LDBPK_242140 (60S ribosomal protein L26, putative), Leishmania donovani

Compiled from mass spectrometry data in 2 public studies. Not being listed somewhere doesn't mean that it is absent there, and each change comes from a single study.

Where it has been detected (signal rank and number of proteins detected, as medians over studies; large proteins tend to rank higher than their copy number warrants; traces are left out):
  cultured cells; rank 84 of 5800 (2 studies, 67 to 100)

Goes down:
  24 h putrescine starvation vs putrescine-supplemented 0 h, in Leishmania donovani ornithine decarboxylase deletion (del-odc) promastigotes: 1.6x (n=3)
  48 h putrescine starvation vs putrescine-supplemented 0 h, in Leishmania donovani ornithine decarboxylase deletion (del-odc) promastigotes: 2.6x (n=3)
  48 h spermidine starvation vs spermidine-supplemented 0 h, in Leishmania donovani spermidine synthase deletion (del-spdsyn) promastigotes: 1.3x (n=3)